Title: PTPRS (Receptor-type tyrosine-protein phosphatase S) in Homo sapiens (entries 1 to 212 of 424)

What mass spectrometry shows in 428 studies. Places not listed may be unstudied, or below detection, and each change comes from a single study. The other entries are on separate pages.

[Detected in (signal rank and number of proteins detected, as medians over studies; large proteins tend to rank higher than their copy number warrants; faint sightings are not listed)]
• COR-L24 cells	rank 530 of 8500 (1 study)
• prefrontal cortex	rank 810 of 8500 (1 study)
• hippocampal graft (Homo sapiens with Mus musculus)	rank 780 of 7600 (1 study)
• QH cells	rank 530 of 3500 (1 study)
• BE(2)-C cells	rank 790 of 7400 (1 study)
• cerebrospinal fluid	rank 270 of 780 (25 studies, middle half 220 to 310)
• HFFF-TERT fibroblasts (Homo sapiens with human cytomegalovirus)	rank 760 of 5800 (1 study)
• OE33 cells	rank 610 of 3700 (1 study)
• urine	rank 440 of 1700 (8 studies, middle half 310 to 510)
• premotor cortex	rank 720 of 3700 (1 study)
• subplate	rank 350 of 830 (1 study)
• Ewing sarcoma cells	rank 1100 of 7300 (1 study)
• cortical organoids	rank 980 of 4900 (3 studies, 830 to 2400)
• iPSC-derived cortical neurons	rank 1000 of 5500 (2 studies, 260 to 1800)
• blood plasma	rank 340 of 570 (4 studies, 68 to 610)
• striatum	rank 410 of 840 (1 study)
• CA1 region of hippocampus	rank 1100 of 5300 (1 study)
• spinal cord	rank 440 of 820 (1 study)
• hippocampus	rank 980 of 4100 (4 studies, 830 to 1400)
• blood serum	rank 360 of 520 (1 study)
• dorsal subventricular zone	rank 440 of 770 (1 study)
• iPSC-derived neural cells	rank 1400 of 8300 (1 study)
• aqueous humor	rank 450 of 780 (5 studies, 420 to 480)
• cerebellar white matter	rank 510 of 890 (1 study)
• semen	rank 610 of 1300 (2 studies, 130 to 1100)
• D283 Med cells	rank 1700 of 9600 (1 study)
• A549-ACE2 cells	rank 1400 of 5700 (1 study)
• A549-ACE2 cells (Homo sapiens with Severe acute respiratory syndrome-related coronavirus)	rank 1400 of 5700 (1 study)
• synovial membrane	rank 1500 of 7000 (1 study)
• LM2 cells	rank 1600 of 7400 (1 study)
• A549-ACE2 cells (Homo sapiens with Severe acute respiratory syndrome coronavirus 2)	rank 1400 of 5700 (1 study)
• entorhinal cortex	rank 1300 of 4800 (1 study)
• medulloblastoma tumor	rank 1800 of 8300 (1 study)
• induced neurons	rank 1600 of 6700 (4 studies, 1500 to 3000)
• uterine fluid	rank 1000 of 2400 (1 study)
• bronchoalveolar lavage fluid	rank 1200 of 3200 (2 studies)
• temporal lobe	rank 1300 of 3800 (1 study)
• occipital cortex	rank 1300 of 3800 (1 study)
• BT-549 cells	rank 1900 of 7500 (1 study)
• perirhinal cortex	rank 1500 of 4900 (1 study)
• cerebral cortex	rank 1600 of 5500 (5 studies, 1200 to 2900)
• midbrain organoids	rank 1500 of 4400 (2 studies, 580 to 2400)
• iPSC-derived neuronal cells	rank 2000 of 7600 (1 study)
• thoracic aorta	rank 1900 of 6800 (1 study)
• white matter	rank 1100 of 2600 (3 studies, 590 to 1400)
• temporal cortex	rank 1600 of 4800 (2 studies, 1500 to 1700)
• medulloblastoma	rank 2100 of 7700 (2 studies, 1800 to 2400)
• NCI-H2030 cells	rank 1900 of 6200 (1 study)
• frontal cortex	rank 1500 of 3900 (4 studies, 680 to 3200)
• brain	rank 1600 of 4500 (4 studies, 1400 to 2100)
• thyroid	rank 1100 of 1900 (1 study)
• parietal cortex	rank 1500 of 3700 (1 study)
• A673 cells	rank 1900 of 5900 (2 studies, 1400 to 2400)
• motor cortex	rank 1400 of 3000 (1 study)
• Ewing sarcoma xenograft tumors (Homo sapiens with Mus musculus)	rank 1900 of 5600 (1 study)
• NCI-H929 cells	rank 2400 of 8500 (1 study)
• amygdala	rank 1100 of 1700 (1 study)
• prostate	rank 1400 of 2500 (1 study)
• sperm	rank 1300 of 2300 (2 studies)
• 451Lu cells	rank 1700 of 4000 (1 study)
• mesangial cells	rank 2300 of 6800 (1 study)
• mitral valve	rank 1500 of 3000 (1 study)
• choroid plexus organoids	rank 2300 of 6300 (1 study)
• Caco-2 cells	rank 2100 of 5500 (2 studies, 170 to 4100)
• cerebral organoids	rank 2300 of 6100 (7 studies, 1100 to 3200)
• valve interstitial cells	rank 2500 of 7600 (1 study)
• articular chondrocytes	rank 2500 of 7200 (1 study)
• retinal pigment epithelium	rank 2500 of 7100 (1 study)
• TT cells	rank 2700 of 8100 (1 study)
• lymph node	rank 1400 of 2000 (1 study)
• iPSC-derived neurons	rank 2600 of 6900 (5 studies, 1100 to 4500)
• substantia nigra	rank 2200 of 5000 (2 studies, 2200 to 2300)
• iPSC-derived cardiomyocytes	rank 3300 of 11000 (1 study)
• tear fluid	rank 1700 of 2700 (2 studies, 1400 to 1900)
• embryoid bodies	rank 3100 of 9500 (1 study)
• skin fibroblasts	rank 2100 of 4100 (5 studies, 1100 to 4000)
• MD55A3 cells	rank 2800 of 7700 (1 study)
• aortic valve	rank 2000 of 3800 (1 study)
• skin	rank 2200 of 4200 (2 studies, 2000 to 2300)
• stem cell-derived cerebral organoids	rank 2500 of 5600 (1 study)
• synovial fibroblasts	rank 2700 of 6000 (1 study)
• MDA-MB-231 cells	rank 3300 of 9300 (5 studies, 2700 to 5800)
• pluripotent stem cell-derived neurons	rank 2200 of 4100 (1 study)
• heart left ventricle	rank 2600 of 5500 (3 studies, 1400 to 5000)
• iPSC-derived astrocytes	rank 2900 of 6900 (3 studies, 2900 to 3400)
• subcutaneous adipose tissue	rank 2400 of 4800 (2 studies, 2400 to 2500)
• olfactory bulb	rank 2000 of 3000 (2 studies, 1900 to 2000)
• iPSC-derived dopaminergic neurons	rank 3300 of 8800 (1 study)
• kidney organoids	rank 2400 of 4200 (1 study)
• muscle-tendon tissue	rank 2000 of 3000 (1 study)
• adrenal gland	rank 3100 of 6900 (2 studies, 2700 to 3400)
• dental pulp stem cells	rank 2400 of 4400 (1 study)
• 22Rv1 cells	rank 2900 of 5900 (2 studies, 1800 to 4000)
• MNT-1 cells	rank 2900 of 5800 (2 studies, 2100 to 3700)
• skull bone marrow	rank 2500 of 4300 (1 study)
• embryonic stem cells	rank 3400 of 8000 (4 studies, 3200 to 5100)
• brainstem	rank 2500 of 4000 (1 study)
• brain organoids (Homo sapiens with Oropouche virus)	rank 2800 of 5200 (1 study)
• K562 cells	rank 3500 of 8100 (3 studies, 2000 to 5600)
• ovarian tumor	rank 3700 of 8900 (1 study)
• diffuse intrinsic pontine glioma cells	rank 2300 of 3300 (1 study)
• high-grade glioma	rank 2700 of 4600 (1 study)
• right atrial appendage	rank 2500 of 3900 (1 study)
• differentiated neural progenitor cells	rank 3100 of 5900 (1 study)
• cerebellum	rank 2500 of 3800 (3 studies, 2100 to 2500)
• LNCaP cells	rank 3200 of 6300 (3 studies, 1900 to 3900)
• HaCaT cells	rank 3700 of 8400 (3 studies, 3700 to 4100)
• SNU-423 cells	rank 3300 of 6600 (1 study)
• LGG275 astrocytoma cells	rank 3000 of 5300 (1 study)
• temporal artery	rank 2700 of 4200 (1 study)
• KBM-7 cells	rank 3600 of 7500 (1 study)
• kidney tubulointerstitium	rank 3400 of 6800 (1 study)
• DKFZ-BT40 cells	rank 3200 of 5600 (1 study)
• SCC13 cells	rank 2800 of 4400 (1 study)
• dermal fibroblasts	rank 3200 of 5700 (4 studies, 2500 to 4500)
• PANC-1 cells	rank 3900 of 8600 (1 study)
• kidney tubules	rank 3000 of 5000 (1 study)
• KYSE-270 cells	rank 3800 of 8300 (1 study)
• cancer cell lines	rank 3600 of 7300 (1 study)
• MCF7 cells	rank 3200 of 5600 (6 studies, 1600 to 5300)
• PC-3 cells	rank 3700 of 7200 (4 studies, 1900 to 5000)
• hESC-derived organoids	rank 3700 of 7200 (1 study)
• KURAMOCHI cells	rank 3100 of 5100 (1 study)
• bladder cancer cell lines	rank 3100 of 4900 (1 study)
• SK-MEL-28 cells	rank 4600 of 11000 (1 study)
• SK-MEL-2 cells	rank 3600 of 6600 (1 study)
• right atrium	rank 3200 of 5200 (2 studies, 3000 to 3500)
• Hs 578T cells	rank 3300 of 5500 (1 study)
• neural stem cells	rank 4100 of 8400 (2 studies, 3800 to 4500)
• iPSC-derived midbrain dopaminergic neurons	rank 3700 of 6800 (2 studies, 3100 to 4300)
• fibroblasts	rank 3500 of 6000 (2 studies, 2900 to 4100)
• HFF-1 cells	rank 3800 of 7200 (2 studies, 3200 to 4500)
• BT40 cells	rank 3100 of 4600 (1 study)
• OV231 cells	rank 3900 of 7200 (1 study)
• mammary xenograft tumor (Homo sapiens with Mus musculus)	rank 4100 of 8100 (1 study)
• BT-20 cells	rank 4100 of 8100 (1 study)
• lentoid bodies	rank 4300 of 8700 (1 study)
• A375 cells	rank 3600 of 6100 (2 studies, 3300 to 4000)
• A549-hACE2 cells	rank 3800 of 6700 (1 study)
• TIG-3 cells	rank 3900 of 6700 (1 study)
• H4 cells	rank 3400 of 5100 (1 study)
• MIA PaCa-2 cells	rank 4000 of 6800 (3 studies, 3900 to 4100)
• Jurkat cells	rank 4100 of 7100 (4 studies, 3700 to 5500)
• K029A cells	rank 3800 of 6300 (1 study)
• glioblastoma	rank 4400 of 8300 (2 studies, 4100 to 4700)
• fibroblasts (Homo sapiens with Murine respirovirus)	rank 4200 of 7300 (1 study)
• A549 cells	rank 4200 of 7500 (6 studies, 2500 to 6600)
• A549-hACE2 cells (Homo sapiens with Severe acute respiratory syndrome coronavirus 2)	rank 4000 of 6700 (1 study)
• osteoblasts	rank 4100 of 7100 (1 study)
• HFFF-TERT fibroblasts (Homo sapiens with Human betaherpesvirus 5)	rank 3800 of 6200 (1 study)
• IGROV1 cells	rank 3500 of 5200 (1 study)
• HAP1 cells	rank 4200 of 7200 (5 studies, 3000 to 5100)
• HEK293T cells	rank 4000 of 6400 (9 studies, middle half 1400 to 5000)
• NB1 cells	rank 4500 of 8300 (2 studies, 3400 to 5600)
• craniopharyngioma	rank 3600 of 5300 (1 study)
• hepatic stellate cells	rank 4000 of 6400 (1 study)
• induced pluripotent stem cells	rank 4400 of 7700 (8 studies, middle half 4000 to 4800)
• MCF10A cells	rank 4400 of 7800 (2 studies, 3100 to 5700)
• melanoma	rank 4300 of 7400 (2 studies, 3600 to 5000)
• OVCAR-8 cells	rank 4100 of 6600 (1 study)
• skin tumor	rank 4100 of 6500 (1 study)
• iPSC-derived cardiac cells	rank 4200 of 6800 (1 study)
• MRC-5 cells	rank 3900 of 5900 (1 study)
• kidney	rank 4100 of 6400 (1 study)
• SK-N-BE(2) cells	rank 4200 of 6800 (2 studies, 4100 to 4400)
• breast tumor	rank 4200 of 6700 (1 study)
• SH-SY5Y cells	rank 4900 of 8400 (9 studies, middle half 3900 to 5300)
• HepG2 cells	rank 4700 of 7500 (8 studies, middle half 3500 to 5200)
• JJN-3 cells	rank 5000 of 8400 (1 study)
• proximal tubular epithelial cells	rank 4300 of 6400 (1 study)
• foreskin fibroblasts	rank 5100 of 9000 (1 study)
• OVCAR-3 cells	rank 5100 of 8700 (2 studies, 4900 to 5200)
• Ishikawa cells	rank 4500 of 6800 (1 study)
• Merkel cell carcinoma xenograft tumor (Homo sapiens with Mus musculus)	rank 5700 of 11000 (1 study)
• breast	rank 4700 of 7300 (1 study)
• mesenchymal stem cells	rank 4600 of 6800 (1 study)
• WM239A cells	rank 4700 of 7200 (1 study)
• 1BR3-hTERT cells	rank 4800 of 7400 (1 study)
• HEK293 cells	rank 4900 of 7700 (8 studies, middle half 4400 to 5200)
• ARPE-19 cells	rank 5100 of 8300 (1 study)
• A2780 cells	rank 4800 of 7300 (3 studies, 2600 to 5300)
• SUM159PT cells	rank 4800 of 7200 (1 study)
• GAMG cells	rank 4600 of 6600 (1 study)
• giant cell tumor of bone cells	rank 4800 of 7000 (1 study)
• iPSC-derived midbrain progenitor cells	rank 4600 of 6700 (1 study)
• prostate cancer organoids	rank 4900 of 7100 (1 study)
• Huh7 cells	rank 6100 of 11000 (1 study)
• U2OS cells	rank 5700 of 9300 (2 studies)
• IMR-90 cells	rank 5200 of 7500 (1 study)
• LP-1 cells	rank 5500 of 8100 (1 study)
• 1321N1 cells	rank 6500 of 11000 (1 study)
• head and neck squamous cell carcinoma tumor	rank 6100 of 9200 (1 study)
• MAST109 cells	rank 6000 of 8700 (1 study)
• NCI-H660 cells	rank 6300 of 9500 (1 study)
• prostate cancer cells	rank 6500 of 9600 (1 study)
• HCT116 cells	rank 7100 of 11000 (1 study)

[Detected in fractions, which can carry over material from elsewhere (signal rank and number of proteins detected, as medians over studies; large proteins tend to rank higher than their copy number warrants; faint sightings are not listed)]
• HaCaT cells, cell surface	rank 69 of 1100 (1 study)
• subventricular zone, extracellular matrix	rank 76 of 700 (1 study)
• HFFF-TERT fibroblasts, cell surface	rank 150 of 1900 (2 studies, 95 to 200)
• WI-26 fibroblasts, culture medium	rank 170 of 2000 (1 study)
• cerebral organoids, extracellular vesicles	rank 150 of 1300 (1 study)
• EBV B lymphoblastoid cells, cell surface	rank 220 of 2700 (1 study)
• K562 cells, lysosomal insoluble fraction	rank 260 of 3600 (1 study)
• H522 cells, culture medium	rank 160 of 1300 (1 study)
• HaCaT cells, culture medium	rank 160 of 1200 (2 studies, 110 to 220)
• cerebrospinal fluid, bead-enriched fraction	rank 150 of 880 (1 study)
• cerebrospinal fluid, depleted of abundant proteins	rank 200 of 1400 (2 studies, 140 to 250)
• urine, extracellular vesicles	rank 300 of 2800 (2 studies, 41 to 560)
• Ewing sarcoma xenograft tumors, plasma membrane (Homo sapiens with Mus musculus)	rank 250 of 1800 (1 study)
• L363 cells, cell surface	rank 340 of 3000 (1 study)
• MCF-7 cells, extracellular vesicles	rank 290 of 2000 (1 study)
• HNSCC cell lines, culture medium	rank 360 of 3000 (1 study)